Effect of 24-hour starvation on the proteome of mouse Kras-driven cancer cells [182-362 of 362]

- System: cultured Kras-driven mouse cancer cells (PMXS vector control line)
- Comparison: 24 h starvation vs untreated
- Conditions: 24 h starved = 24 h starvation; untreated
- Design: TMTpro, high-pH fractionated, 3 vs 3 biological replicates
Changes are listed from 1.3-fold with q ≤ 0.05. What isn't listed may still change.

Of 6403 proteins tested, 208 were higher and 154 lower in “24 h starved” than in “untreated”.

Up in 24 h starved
Pvr (Poliovirus receptor): 1.4×, 3/3 agree; Psd3 (PH and SEC7 domain-containing protein 3): 1.4×, 3/3 agree; Gstm2 (Glutathione S-transferase Mu 2): 1.4×, 3/3 agree; Tpp1 (Tripeptidyl-peptidase 1): 1.4×, 3/3 agree; Smcr8 (Guanine nucleotide exchange protein SMCR8): 1.4×, 3/3 agree; Chmp1b2 (Charged multivesicular body protein 1B2): 1.4×, 3/3 agree; Degs1 (Sphingolipid delta(4)-desaturase DES1): 1.4×, 3/3 agree; Aldh1l2 (Mitochondrial 10-formyltetrahydrofolate dehydrogenase): 1.4×, 3/3 agree; Wdr45 (WD repeat domain phosphoinositide-interacting protein 4): 1.4×, 3/3 agree; Sfxn3 (Sideroflexin-3): 1.4×, 3/3 agree; Dop1b (Protein DOP1B): 1.4×, 3/3 agree; Cycs (Cytochrome c, somatic): 1.4×, 3/3 agree; Ube2h (Ubiquitin-conjugating enzyme E2 H): 1.4×, 3/3 agree; Tapbp (Tapasin): 1.4×, 3/3 agree; Isg20 (Interferon-stimulated gene 20 kDa protein): 1.4×, 3/3 agree; Casp6 (Caspase-6): 1.4×, 3/3 agree; Dhx58 (ATP-dependent RNA helicase DHX58): 1.4×, 3/3 agree; Man1a1 (Mannosyl-oligosaccharide 1,2-alpha-mannosidase IA): 1.4×, 3/3 agree; Syvn1 (RING-type E3 ubiquitin transferase): 1.4×, 3/3 agree; Pdk1 ([Pyruvate dehydrogenase (acetyl-transferring)] kinase isozyme 1, mitochondrial): 1.4×, 3/3 agree.
Bcl2l1 (Apoptosis regulator Bcl-X): 1.4×, 3/3 agree; Dhrs1 (Dehydrogenase/reductase SDR family member 1): 1.4×, 3/3 agree; Eps8l3 (Epidermal growth factor receptor kinase substrate 8-like protein 3): 1.4×, 3/3 agree; Cyp2c65 (Cytochrome P450, family 2, subfamily c, polypeptide 65): 1.4×, 3/3 agree; Soat2 (Sterol O-acyltransferase 2): 1.4×, 3/3 agree; Myd88 (Myeloid differentiation primary response protein MyD88): 1.4×, 3/3 agree; Madd (MAP kinase-activating death domain protein): 1.4×, 3/3 agree; Scd2 (Stearoyl-CoA desaturase 2): 1.4×, 3/3 agree; Mvk (Mevalonate kinase): 1.4×, 3/3 agree; Nucb2 (Nucleobindin-2): 1.4×, 3/3 agree; Sh3bp1 (SH3 domain-binding protein 1): 1.4×, 3/3 agree; Dyrk1a (Dual-specificity kinase): 1.4×, 3/3 agree; Vil1 (Villin-1): 1.4×, 3/3 agree; Lima1 (LIM domain and actin-binding protein 1): 1.4×, 3/3 agree; Epn3 (Epsin-3): 1.4×, 3/3 agree; Gng5 (Guanine nucleotide-binding protein G(I)/G(S)/G(O) subunit gamma-5): 1.4×, 3/3 agree; Pnpla6 (Patatin-like phospholipase domain-containing protein 6): 1.4×, 3/3 agree; Epb41l5 (Band 4.1-like protein 5): 1.4×, 3/3 agree; Nt5c3a (Cytosolic 5'-nucleotidase 3A): 1.4×, 3/3 agree; Pfkp (ATP-dependent 6-phosphofructokinase): 1.4×, 3/3 agree.
Rab5b (Ras-related protein Rab-5B): 1.4×, 3/3 agree; Tex2 (Testis-expressed protein 2): 1.4×, 3/3 agree; Sncg (Gamma-synuclein): 1.4×, 3/3 agree; Samd9l (Sterile alpha motif domain-containing protein 9-like): 1.4×, 3/3 agree; H2ac20 (Histone H2A type 2-C): 1.3×, 3/3 agree; Oasl2 (2'-5'-oligoadenylate synthase-like protein 2): 1.3×, 3/3 agree; Slc2a1 (Solute carrier family 2, facilitated glucose transporter member 1): 1.3×, 3/3 agree; Pgm3 (Phosphoacetylglucosamine mutase): 1.3×, 3/3 agree; Gnas (Guanine nucleotide-binding protein G(s) subunit alpha isoforms XLas): 1.3×, 3/3 agree; Creld1 (Protein disulfide isomerase Creld1): 1.3×, 3/3 agree; Asph (Aspartyl/asparaginyl beta-hydroxylase): 1.3×, 3/3 agree; Rtn3 (Reticulon-3): 1.3×, 3/3 agree; Hmgn2 (Hmgn2 protein): 1.3×, 3/3 agree; Pgm1 (Phosphoglucomutase-1): 1.3×, 3/3 agree; Txndc11 (Thioredoxin domain-containing protein 11): 1.3×, 3/3 agree; Fndc3a (Fibronectin type-III domain-containing protein 3A): 1.3×, 3/3 agree; Prxl2a (Peroxiredoxin-like 2A): 1.3×, 3/3 agree; Hsd17b7 (3-keto-steroid reductase/17-beta-hydroxysteroid dehydrogenase 7): 1.3×, 3/3 agree; Krt8 (Keratin, type II cytoskeletal 8): 1.3×, 3/3 agree; Rigi (Antiviral innate immune response receptor RIG-I): 1.3×, 3/3 agree.
Fdps (Farnesyl pyrophosphate synthase): 1.3×, 3/3 agree; Flrt3 (Leucine-rich repeat transmembrane protein FLRT3): 1.3×, 3/3 agree; Scp2 (Sterol carrier protein 2): 1.3×, 3/3 agree; Crot (Peroxisomal carnitine O-octanoyltransferase): 1.3×, 3/3 agree; Hid1 (Protein HID1): 1.3×, 3/3 agree; Slc25a1 (Tricarboxylate transport protein, mitochondrial): 1.3×, 3/3 agree; Cic (Protein capicua homolog): 1.3×, 3/3 agree; Serpinb9b (R86): 1.3×, 3/3 agree; Cdkn1b (Cyclin-dependent kinase inhibitor 1B): 1.3×, 3/3 agree; S100a13 (Protein S100-A13): 1.3×, 3/3 agree; Ndufv3 (Complex I-9kD): 1.3×, 3/3 agree; Baiap2l1 (BAR/IMD domain-containing adapter protein 2-like 1): 1.3×, 3/3 agree; Eif4ebp1 (Eukaryotic translation initiation factor 4E-binding protein 1): 1.3×, 3/3 agree; Rab3d (Ras-related protein Rab-3D): 1.3×, 3/3 agree; Mia3 (Transport and Golgi organization protein 1 homolog): 1.3×, 3/3 agree; Hsd17b11 (Estradiol 17-beta-dehydrogenase 11): 1.3×, 3/3 agree; Fam114a2 (Protein FAM114A2): 1.3×, 3/3 agree; Lgals9 (Galectin-9): 1.3×, 3/3 agree; Lgals3bp (Galectin-3-binding protein): 1.3×, 3/3 agree; Nmi (N-myc-interactor): 1.3×, 3/3 agree.
Hsdl2 (Hydroxysteroid dehydrogenase-like protein 2): 1.3×, 3/3 agree; Myo5b (Unconventional myosin-Vb): 1.3×, 3/3 agree; Ufc1 (Ubiquitin-fold modifier-conjugating enzyme 1): 1.3×, 3/3 agree; Pck2 (Phosphoenolpyruvate carboxykinase (GTP)): 1.3×, 3/3 agree; Klc4 (Kinesin light chain 4): 1.3×, 3/3 agree; Rdh11 (Retinol dehydrogenase 11): 1.3×, 3/3 agree; Gpat3 (Glycerol-3-phosphate acyltransferase 3): 1.3×, 3/3 agree; Plin3 (Perilipin-3): 1.3×, 3/3 agree; Pex6 (Peroxisomal ATPase PEX6): 1.3×, 3/3 agree; Urah (5-hydroxyisourate hydrolase): 1.3×, 3/3 agree; Anxa13 (Annexin A13): 1.3×, 3/3 agree; Isoc2a (Isochorismatase domain-containing protein 2A): 1.3×, 3/3 agree; Cldn2 (Claudin-2): 1.3×, 3/3 agree; Acad11 (Acyl-CoA dehydrogenase family member 11): 1.3×, 3/3 agree; Wfs1 (Wolframin): 1.3×, 3/3 agree; Tnfsf9 (Tumor necrosis factor ligand superfamily member 9): 1.3×, 3/3 agree; Fam162a (Protein FAM162A): 1.3×, 3/3 agree; Fmnl3 (Formin-like protein 3): 1.3×, 3/3 agree; Shprh (E3 ubiquitin-protein ligase SHPRH): 1.3×, 3/3 agree; Eps8 (Epidermal growth factor receptor kinase substrate 8): 1.3×, 3/3 agree.
Gps2 (G protein pathway suppressor 2): 1.3×, 3/3 agree; Epha4 (Ephrin type-A receptor 4): 1.3×, 3/3 agree; Ahnak2 (AHNAK nucleoprotein 2): 1.3×, 3/3 agree; Plekhs1 (Pleckstrin homology domain-containing family S member 1): 1.3×, 3/3 agree; Appl2 (DCC-interacting protein 13-beta): 1.3×, 3/3 agree; Pik3c2a (Phosphatidylinositol-4-phosphate 3-kinase): 1.3×, 3/3 agree; Pfkm (ATP-dependent 6-phosphofructokinase, muscle type): 1.3×, 3/3 agree; Naxe (NAD(P)H-hydrate epimerase): 1.3×, 3/3 agree; Tsc22d1 (TSC22 domain family protein 1): 1.3×, 3/3 agree; Cbr3 (Carbonyl reductase [NADPH] 3): 1.3×, 3/3 agree; Rala (Ras-related protein Ral-A): 1.3×, 3/3 agree; Acadsb (Short/branched chain specific acyl-CoA dehydrogenase, mitochondrial): 1.3×, 3/3 agree; Cth (Cystathionine gamma-lyase): 1.3×, 3/3 agree; Pnpla8 (Calcium-independent phospholipase A2-gamma): 1.3×, 3/3 agree; Sec23a (Protein transport protein SEC23): 1.3×, 3/3 agree; Cbx8 (Chromobox protein homolog 8): 1.3×, 3/3 agree; Scpep1 (Retinoid-inducible serine carboxypeptidase): 1.3×, 3/3 agree.

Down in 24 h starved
Cdca2 (Cell division cycle-associated protein 2): 1.4×, 3/3 agree; Slc15a4 (Solute carrier family 15 member 4): 1.4×, 3/3 agree; Adat2 (tRNA-specific adenosine deaminase 2): 1.4×, 3/3 agree; Ska2 (SKA complex subunit 2): 1.4×, 3/3 agree; Gpsm2 (G-protein-signaling modulator 2): 1.4×, 3/3 agree; Nol10 (Nucleolar protein 10): 1.3×, 3/3 agree; Dusp11 (RNA/RNP complex-1-interacting phosphatase): 1.3×, 3/3 agree; Q9D937 (Uncharacterized protein C11orf98 homolog): 1.3×, 3/3 agree; Psrc1 (Proline/serine-rich coiled-coil protein 1): 1.3×, 3/3 agree; Nol11 (Nucleolar protein 11): 1.3×, 3/3 agree; Spc25 (Kinetochore protein Spc25): 1.3×, 3/3 agree; Prc1 (Protein regulator of cytokinesis 1): 1.3×, 3/3 agree; Sfr1 (Swi5-dependent recombination DNA repair protein 1 homolog): 1.3×, 3/3 agree; Arl6ip4 (ADP-ribosylation factor-like protein 6-interacting protein 4): 1.3×, 3/3 agree; Ccnd1 (G1/S-specific cyclin-D1): 1.3×, 3/3 agree; Mki67 (Proliferation marker protein Ki-67): 1.3×, 3/3 agree; Ndufa3 (NADH dehydrogenase [ubiquinone] 1 alpha subcomplex subunit 3): 1.3×, 3/3 agree; Coa8 (Cytochrome c oxidase assembly factor 8): 1.3×, 3/3 agree; Nsmce3 (Non-structural maintenance of chromosomes element 3 homolog): 1.3×, 3/3 agree; Ndc80 (Kinetochore protein NDC80 homolog): 1.3×, 3/3 agree; Chek1 (Serine/threonine-protein kinase Chk1): 1.3×, 3/3 agree; Naf1 (H/ACA ribonucleoprotein complex non-core subunit NAF1): 1.3×, 3/3 agree; Utp14a (U3 small nucleolar RNA-associated protein 14 homolog A): 1.3×, 3/3 agree; Tacc3 (Transforming acidic coiled-coil-containing protein 3): 1.3×, 3/3 agree; Ccnb1 (G2/mitotic-specific cyclin-B1): 1.3×, 3/3 agree.
Sdhb (Succinate dehydrogenase [ubiquinone] iron-sulfur subunit, mitochondrial): 1.3×, 3/3 agree; Ivns1abp (Influenza virus NS1A-binding protein homolog): 1.3×, 3/3 agree; Kif11 (Kinesin-like protein KIF11): 1.3×, 3/3 agree; Pold4 (DNA polymerase delta subunit 4): 1.3×, 3/3 agree; Zfand3 (AN1-type zinc finger protein 3): 1.3×, 3/3 agree; Cisd3 (CDGSH iron-sulfur domain-containing protein 3, mitochondrial): 1.3×, 3/3 agree; rp9 (Retinitis pigmentosa 9 protein homolog): 1.3×, 3/3 agree; Ppm1g (Protein phosphatase 1G): 1.3×, 3/3 agree; Ndufa7 (NADH dehydrogenase [ubiquinone] 1 alpha subcomplex subunit 7): 1.3×, 3/3 agree; Utp11 (Probable U3 small nucleolar RNA-associated protein 11): 1.3×, 3/3 agree; Lmnb2 (Lamin-B2): 1.3×, 3/3 agree; Swi5 (DNA repair protein SWI5 homolog): 1.3×, 3/3 agree; Rad51 (DNA repair protein RAD51 homolog 1): 1.3×, 3/3 agree; Lmnb1 (Lamin-B1): 1.3×, 3/3 agree; Fpgs (Folylpolyglutamate synthase, mitochondrial): 1.3×, 3/3 agree; Pdcd2 (Programmed cell death protein 2): 1.3×, 3/3 agree; Cks1b (Cyclin-dependent kinases regulatory subunit 1): 1.3×, 3/3 agree; Cfap298 (Cilia- and flagella-associated protein 298): 1.3×, 3/3 agree; Kif23 (Kinesin-like protein KIF23): 1.3×, 3/3 agree; Jade3 (Protein Jade-3): 1.3×, 3/3 agree; Hmmr (Hyaluronan mediated motility receptor): 1.3×, 3/3 agree; Tbl3 (Transducin beta-like protein 3): 1.3×, 3/3 agree; Kif20b (Kinesin-like protein KIF20B): 1.3×, 3/3 agree; Mis12 (Protein MIS12 homolog): 1.3×, 3/3 agree; Prr11 (Proline-rich protein 11): 1.3×, 3/3 agree.
Ddx52 (Probable ATP-dependent RNA helicase DDX52): 1.3×, 3/3 agree; Ltv1 (Protein LTV1 homolog): 1.3×, 3/3 agree; Parvb (Beta-parvin): 1.3×, 3/3 agree; Zfp275 (Zinc finger protein 275): 1.3×, 3/3 agree; Prim1 (DNA primase small subunit): 1.3×, 3/3 agree; Marcksl1 (MARCKS-related protein): 1.3×, 3/3 agree; Mybl2 (Myb-related protein B): 1.3×, 3/3 agree; Nop14 (Nucleolar protein 14): 1.3×, 3/3 agree; Uck2 (Uridine-cytidine kinase 2): 1.3×, 3/3 agree; Top2a (DNA topoisomerase 2-alpha): 1.3×, 3/3 agree; Kif4 (Chromosome-associated kinesin KIF4): 1.3×, 3/3 agree; Bub1b (Mitotic checkpoint serine/threonine-protein kinase BUB1 beta): 1.3×, 3/3 agree; Tns4 (Tensin-4): 1.3×, 3/3 agree; Cox10 (Protoheme IX farnesyltransferase, mitochondrial): 1.3×, 3/3 agree.